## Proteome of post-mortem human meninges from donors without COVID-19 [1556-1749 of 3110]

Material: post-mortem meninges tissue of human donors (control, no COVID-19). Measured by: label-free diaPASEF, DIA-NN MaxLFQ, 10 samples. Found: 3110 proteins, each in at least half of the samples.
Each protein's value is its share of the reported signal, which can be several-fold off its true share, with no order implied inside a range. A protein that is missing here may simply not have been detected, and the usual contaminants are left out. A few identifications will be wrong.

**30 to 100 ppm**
{"symbol": "ABCE1", "protein_name": "ATP-binding cassette sub-family E member 1"}
{"symbol": "ACTA1", "protein_name": "Actin, alpha skeletal muscle"}
{"symbol": "ACTR1A", "protein_name": "Alpha-centractin"}
{"symbol": "ACYP1", "protein_name": "Acylphosphatase-1"}
{"symbol": "ADAM10", "protein_name": "Disintegrin and metalloproteinase domain-containing protein 10"}
{"symbol": "ADAMTSL1", "protein_name": "ADAMTS-like protein 1"}
{"symbol": "ALCAM", "protein_name": "CD166 antigen"}
{"symbol": "ALDH16A1", "protein_name": "Aldehyde dehydrogenase family 16 member A1"}
{"symbol": "ALDH1B1", "protein_name": "Aldehyde dehydrogenase X, mitochondrial"}
{"symbol": "AMPD3", "protein_name": "AMP deaminase 3"}
{"symbol": "APLP1", "protein_name": "Amyloid beta precursor like protein 1"}
{"symbol": "APOA5", "protein_name": "Apolipoprotein A-V"}
{"symbol": "APOM", "protein_name": "Apolipoprotein M"}
{"symbol": "APP", "protein_name": "Amyloid-beta precursor protein"}
{"symbol": "ARF6", "protein_name": "ADP-ribosylation factor 6"}
{"symbol": "ARL3", "protein_name": "ADP-ribosylation factor-like protein 3"}
{"symbol": "ARL8B", "protein_name": "ADP-ribosylation factor-like protein 8B"}
{"symbol": "ATAD3A", "protein_name": "ATPase family AAA domain-containing protein 3A"}
{"symbol": "ATL2", "protein_name": "Atlastin-2"}
{"symbol": "ATP6V1D", "protein_name": "V-type proton ATPase subunit D"}
{"symbol": "BCKDHA", "protein_name": "2-oxoisovalerate dehydrogenase subunit alpha, mitochondrial"}
{"symbol": "BUB3", "protein_name": "Mitotic checkpoint protein BUB3"}
{"symbol": "C16orf89", "protein_name": "UPF0764 protein C16orf89"}
{"symbol": "CARHSP1", "protein_name": "Calcium-regulated heat-stable protein 1"}
{"symbol": "CDH5", "protein_name": "Cadherin-5"}
{"symbol": "CIRBP", "protein_name": "Cold-inducible RNA-binding protein"}
{"symbol": "CLINT1", "protein_name": "Clathrin interactor 1"}
{"symbol": "CNTN1", "protein_name": "Contactin-1"}
{"symbol": "COMMD9", "protein_name": "COMM domain-containing protein 9"}
{"symbol": "COPS3", "protein_name": "COP9 signalosome complex subunit 3"}
{"symbol": "COX6B1", "protein_name": "Cytochrome c oxidase subunit 6B1"}
{"symbol": "COX6C", "protein_name": "Cytochrome c oxidase subunit 6C"}
{"symbol": "CPN1", "protein_name": "Carboxypeptidase N catalytic chain"}
{"symbol": "CRK", "protein_name": "Adapter molecule crk"}
{"symbol": "CZIB", "protein_name": "CXXC motif containing zinc binding protein"}
{"symbol": "DERA", "protein_name": "Deoxyribose-phosphate aldolase"}
{"symbol": "DNAJA1", "protein_name": "DnaJ homolog subfamily A member 1"}
{"symbol": "DNAJB2", "protein_name": "DnaJ homolog subfamily B member 2"}
{"symbol": "DNAJC10", "protein_name": "DnaJ homolog subfamily C member 10"}
{"symbol": "DPP7", "protein_name": "Dipeptidyl peptidase 2"}
{"symbol": "DUT", "protein_name": "Deoxyuridine 5'-triphosphate nucleotidohydrolase, mitochondrial"}
{"symbol": "ECHDC1", "protein_name": "Ethylmalonyl-CoA decarboxylase"}
{"symbol": "EFTUD2", "protein_name": "116 kDa U5 small nuclear ribonucleoprotein component"}
{"symbol": "EGFR", "protein_name": "Epidermal growth factor receptor"}
{"symbol": "EIF3F", "protein_name": "Eukaryotic translation initiation factor 3 subunit F"}
{"symbol": "EIF3H", "protein_name": "Eukaryotic translation initiation factor 3 subunit H"}
{"symbol": "EIF4E", "protein_name": "Eukaryotic translation initiation factor 4E"}
{"symbol": "EML3", "protein_name": "Echinoderm microtubule-associated protein-like 3"}
{"symbol": "EPB41L3", "protein_name": "Band 4.1-like protein 3"}
{"symbol": "EPS15L1", "protein_name": "Epidermal growth factor receptor substrate 15-like 1"}
{"symbol": "ERO1A", "protein_name": "ERO1-like protein alpha"}
{"symbol": "ESYT2", "protein_name": "Extended synaptotagmin-2"}
{"symbol": "ETF1", "protein_name": "Eukaryotic peptide chain release factor subunit 1"}
{"symbol": "FARP1", "protein_name": "FERM, ARHGEF and pleckstrin domain-containing protein 1"}
{"symbol": "FBLL1", "protein_name": "RNA 2'-O-methyltransferase FBLL1"}
{"symbol": "FBXO7", "protein_name": "F-box only protein 7"}
{"symbol": "FDXR", "protein_name": "NADPH:adrenodoxin oxidoreductase, mitochondrial"}
{"symbol": "FKBP9", "protein_name": "Peptidyl-prolyl cis-trans isomerase FKBP9"}
{"symbol": "FUBP1", "protein_name": "Far upstream element-binding protein 1"}
{"symbol": "FUBP3", "protein_name": "Far upstream element-binding protein 3"}
{"symbol": "FUCA1", "protein_name": "Tissue alpha-L-fucosidase"}
{"symbol": "GALE", "protein_name": "UDP-glucose 4-epimerase"}
{"symbol": "GBF1", "protein_name": "Golgi-specific brefeldin A-resistance guanine nucleotide exchange factor 1"}
{"symbol": "GCN1", "protein_name": "Stalled ribosome sensor GCN1"}
{"symbol": "GMFG", "protein_name": "Glia maturation factor gamma"}
{"symbol": "GMPPB", "protein_name": "Mannose-1-phosphate guanylyltransferase catalytic subunit beta"}
{"symbol": "GNA11", "protein_name": "Guanine nucleotide-binding protein subunit alpha-11"}
{"symbol": "GNL1", "protein_name": "Guanine nucleotide-binding protein-like 1"}
{"symbol": "GNPDA1", "protein_name": "Glucosamine-6-phosphate deaminase 1"}
{"symbol": "GPD1", "protein_name": "Glycerol-3-phosphate dehydrogenase [NAD(+)], cytoplasmic"}
{"symbol": "HEBP2", "protein_name": "Heme-binding protein 2"}
{"symbol": "HMGCS1", "protein_name": "Hydroxymethylglutaryl-CoA synthase, cytoplasmic"}
{"symbol": "HSD17B12", "protein_name": "Very-long-chain 3-oxoacyl-CoA reductase"}
{"symbol": "HSPA12B", "protein_name": "Heat shock 70 kDa protein 12B"}
{"symbol": "HSPB8", "protein_name": "Heat shock protein beta-8"}
{"symbol": "IFIT3", "protein_name": "Interferon-induced protein with tetratricopeptide repeats 3"}
{"symbol": "IGF2R", "protein_name": "Cation-independent mannose-6-phosphate receptor"}
{"symbol": "IGFBP1", "protein_name": "Insulin-like growth factor-binding protein 1"}
{"symbol": "IGHV1-2", "protein_name": "Immunoglobulin heavy variable 1-2"}
{"symbol": "IGHV2-26", "protein_name": "Immunoglobulin heavy variable 2-26"}
{"symbol": "IGHV4-4", "protein_name": "Immunoglobulin heavy variable 4-4"}
{"symbol": "IGSF8", "protein_name": "Immunoglobulin superfamily member 8"}
{"symbol": "INHBC", "protein_name": "Inhibin beta C chain"}
{"symbol": "IPO5", "protein_name": "Importin-5"}
{"symbol": "IQGAP2", "protein_name": "Ras GTPase-activating-like protein IQGAP2"}
{"symbol": "ISG15", "protein_name": "Ubiquitin-like protein ISG15"}
{"symbol": "ITGA2B", "protein_name": "Integrin alpha-IIb"}
{"symbol": "ITGA3", "protein_name": "Integrin alpha-3"}
{"symbol": "ITGA5", "protein_name": "Integrin alpha-5"}
{"symbol": "ITGA6", "protein_name": "Integrin alpha-6"}
{"symbol": "ITGA7", "protein_name": "Integrin alpha-7"}
{"symbol": "KHDRBS1", "protein_name": "KH domain-containing, RNA-binding, signal transduction-associated protein 1"}
{"symbol": "L3HYPDH", "protein_name": "Trans-3-hydroxy-L-proline dehydratase"}
{"symbol": "LDAH", "protein_name": "Lipid droplet-associated hydrolase"}
{"symbol": "LGI4", "protein_name": "Leucine-rich repeat LGI family member 4"}
{"symbol": "LRRC47", "protein_name": "Leucine-rich repeat-containing protein 47"}
{"symbol": "LRRC59", "protein_name": "Leucine-rich repeat-containing protein 59"}
{"symbol": "MAP2K3", "protein_name": "Dual specificity mitogen-activated protein kinase kinase 3"}
{"symbol": "MAT2A", "protein_name": "S-adenosylmethionine synthase isoform type-2"}
{"symbol": "MCCC2", "protein_name": "Methylcrotonoyl-CoA carboxylase beta chain, mitochondrial"}
{"symbol": "METRN", "protein_name": "Meteorin"}
{"symbol": "MGST3", "protein_name": "Glutathione S-transferase 3, mitochondrial"}
{"symbol": "MMAB", "protein_name": "Corrinoid adenosyltransferase MMAB"}
{"symbol": "MMP2", "protein_name": "72 kDa type IV collagenase"}
{"symbol": "MPP1", "protein_name": "55 kDa erythrocyte membrane protein"}
{"symbol": "MRE11", "protein_name": "Double-strand break repair protein MRE11"}
{"symbol": "MRPS34", "protein_name": "Small ribosomal subunit protein mS34"}
{"symbol": "MX1", "protein_name": "Interferon-induced GTP-binding protein Mx1"}
{"symbol": "MYH7/MYH6", "protein_name": "Myosin-7"}
{"symbol": "MYO1B", "protein_name": "Unconventional myosin-Ib"}
{"symbol": "NAGK", "protein_name": "N-acetyl-D-glucosamine kinase"}
{"symbol": "NDUFB10", "protein_name": "NADH dehydrogenase [ubiquinone] 1 beta subcomplex subunit 10"}
{"symbol": "NDUFS5", "protein_name": "NADH dehydrogenase [ubiquinone] iron-sulfur protein 5"}
{"symbol": "NEB", "protein_name": "Nebulin"}
{"symbol": "NECTIN2", "protein_name": "Nectin-2"}
{"symbol": "NHERF2", "protein_name": "Na(+)/H(+) exchange regulatory cofactor NHE-RF2"}
{"symbol": "NIT1", "protein_name": "Deaminated glutathione amidase"}
{"symbol": "NT5C", "protein_name": "5'(3')-deoxyribonucleotidase, cytosolic type"}
{"symbol": "NUDT3", "protein_name": "Diphosphoinositol polyphosphate phosphohydrolase 1"}
{"symbol": "OAT", "protein_name": "Ornithine aminotransferase, mitochondrial"}
{"symbol": "PACSIN2", "protein_name": "Protein kinase C and casein kinase substrate in neurons protein 2"}
{"symbol": "PARP1", "protein_name": "Poly [ADP-ribose] polymerase 1"}
{"symbol": "PCBD2", "protein_name": "Pterin-4-alpha-carbinolamine dehydratase 2"}
{"symbol": "PCCA", "protein_name": "Propionyl-CoA carboxylase alpha chain, mitochondrial"}
{"symbol": "PDCD4", "protein_name": "Programmed cell death protein 4"}
{"symbol": "PGM3", "protein_name": "Phosphoacetylglucosamine mutase"}
{"symbol": "PIP4K2B", "protein_name": "Phosphatidylinositol 5-phosphate 4-kinase type-2 beta"}
{"symbol": "PIR", "protein_name": "Pirin"}
{"symbol": "PLXNB2", "protein_name": "Plexin-B2"}
{"symbol": "PRKAA1", "protein_name": "5'-AMP-activated protein kinase catalytic subunit alpha-1"}
{"symbol": "PRNP", "protein_name": "Major prion protein"}
{"symbol": "PRPSAP1", "protein_name": "Phosphoribosyl pyrophosphate synthase-associated protein 1"}
{"symbol": "PRRT2", "protein_name": "Proline-rich transmembrane protein 2"}
{"symbol": "PSMB7", "protein_name": "Proteasome subunit beta type-7"}
{"symbol": "PSMB9", "protein_name": "Proteasome subunit beta type-9"}
{"symbol": "PTK2", "protein_name": "Focal adhesion kinase 1"}
{"symbol": "PTPN23", "protein_name": "Tyrosine-protein phosphatase non-receptor type 23"}
{"symbol": "PTPRA", "protein_name": "Receptor-type tyrosine-protein phosphatase alpha"}
{"symbol": "QARS1", "protein_name": "Glutamine--tRNA ligase"}
{"symbol": "RAB34", "protein_name": "Ras-related protein Rab-34"}
{"symbol": "RAB5B", "protein_name": "Ras-related protein Rab-5B"}
{"symbol": "RAD23A/RAD23B", "protein_name": "UV excision repair protein RAD23 homolog A"}
{"symbol": "RANGAP1", "protein_name": "Ran GTPase-activating protein 1"}
{"symbol": "RBM14", "protein_name": "RNA-binding protein 14"}
{"symbol": "RCN1", "protein_name": "Reticulocalbin-1"}
{"symbol": "REL", "protein_name": "Proto-oncogene c-Rel"}
{"symbol": "RIC8A", "protein_name": "Chaperone Ric-8A"}
{"symbol": "RNASE1", "protein_name": "Ribonuclease pancreatic"}
{"symbol": "RPS17", "protein_name": "Small ribosomal subunit protein eS17"}
{"symbol": "RPS23", "protein_name": "Small ribosomal subunit protein uS12"}
{"symbol": "RSL1D1", "protein_name": "Ribosomal L1 domain-containing protein 1"}
{"symbol": "SERPINB9", "protein_name": "Serpin B9"}
{"symbol": "SLC25A12", "protein_name": "Electrogenic aspartate/glutamate antiporter SLC25A12, mitochondrial"}
{"symbol": "SLC25A24", "protein_name": "Mitochondrial adenyl nucleotide antiporter SLC25A24"}
{"symbol": "SLC2A3/SLC2A14", "protein_name": "Solute carrier family 2, facilitated glucose transporter member 3"}
{"symbol": "SMARCC2", "protein_name": "SWI/SNF complex subunit SMARCC2"}
{"symbol": "SMOC1", "protein_name": "SPARC-related modular calcium-binding protein 1"}
{"symbol": "SNRPA", "protein_name": "U1 small nuclear ribonucleoprotein A"}
{"symbol": "SNRPD1", "protein_name": "Small nuclear ribonucleoprotein Sm D1"}
{"symbol": "SNX18", "protein_name": "Sorting nexin-18"}
{"symbol": "SNX6", "protein_name": "Sorting nexin-6"}
{"symbol": "SNX8", "protein_name": "Sorting nexin-8"}
{"symbol": "SNX9", "protein_name": "Sorting nexin-9"}
{"symbol": "SPARC", "protein_name": "SPARC"}
{"symbol": "SPCS2", "protein_name": "Signal peptidase complex subunit 2"}
{"symbol": "SSB", "protein_name": "Lupus La protein"}
{"symbol": "STOML2", "protein_name": "Stomatin-like protein 2, mitochondrial"}
{"symbol": "STX4", "protein_name": "Syntaxin-4"}
{"symbol": "SUCLA2", "protein_name": "Succinate--CoA ligase [ADP-forming] subunit beta, mitochondrial"}
{"symbol": "SYNJ1", "protein_name": "Synaptojanin-1"}
{"symbol": "SYNPO2", "protein_name": "Synaptopodin-2"}
{"symbol": "TKFC", "protein_name": "Triokinase/FMN cyclase"}
{"symbol": "TMED7", "protein_name": "Transmembrane emp24 domain-containing protein 7"}
{"symbol": "TMX3", "protein_name": "Protein disulfide-isomerase TMX3"}
{"symbol": "TMX4", "protein_name": "Thioredoxin-related transmembrane protein 4"}
{"symbol": "TPPP3", "protein_name": "Tubulin polymerization-promoting protein family member 3"}
{"symbol": "TPR", "protein_name": "Nucleoprotein TPR"}
{"symbol": "TPT1", "protein_name": "Translationally-controlled tumor protein"}
{"symbol": "TRIM25", "protein_name": "E3 ubiquitin/ISG15 ligase TRIM25"}
{"symbol": "TRIM28", "protein_name": "Transcription intermediary factor 1-beta"}
{"symbol": "TTLL12", "protein_name": "Tubulin--tyrosine ligase-like protein 12"}
{"symbol": "TUBG2", "protein_name": "Tubulin gamma-2 chain"}
{"symbol": "TUT4", "protein_name": "Terminal uridylyltransferase 4"}
{"symbol": "TXNRD1", "protein_name": "Thioredoxin reductase 1, cytoplasmic"}
{"symbol": "U2SURP", "protein_name": "U2 snRNP-associated SURP motif-containing protein"}
{"symbol": "VAPA", "protein_name": "Vesicle-associated membrane protein-associated protein A"}
{"symbol": "VPS13C", "protein_name": "Intermembrane lipid transfer protein VPS13C"}
{"symbol": "VSIG4", "protein_name": "V-set and immunoglobulin domain-containing protein 4"}
{"symbol": "VWA1", "protein_name": "von Willebrand factor A domain-containing protein 1"}
{"symbol": "WARS1", "protein_name": "Tryptophan--tRNA ligase, cytoplasmic"}
{"symbol": "WDR37", "protein_name": "WD repeat-containing protein 37"}
{"symbol": "WDR91", "protein_name": "WD repeat-containing protein 91"}
{"symbol": "XPO7", "protein_name": "Exportin-7"}
{"symbol": "YKT6", "protein_name": "Synaptobrevin homolog YKT6"}